PP_4482 Transcriptional regulator, AraC family, Pseudomonas putida

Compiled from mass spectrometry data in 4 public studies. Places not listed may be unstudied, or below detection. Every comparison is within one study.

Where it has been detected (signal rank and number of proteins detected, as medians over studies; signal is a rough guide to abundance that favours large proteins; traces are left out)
* cultured cells [rank 1200 of 1900 (4 studies, 950 to 2100)]

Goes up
* Pseudomonas putida KT2440 wild-type cells carrying plasmid pTE518; 1 g/L isoprenol vs glucose: quantified only in 1 g/L isoprenol (n=2)
* Pseudomonas putida KT2440 wild-type cells carrying plasmid pTE518; 2 g/L isoprenol vs glucose: quantified only in 2 g/L isoprenol (n=2)

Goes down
* Pseudomonas putida KT2440 engineered strain 2595; 48 h vs 8 h in deepwell plates: 2.9x (n=3)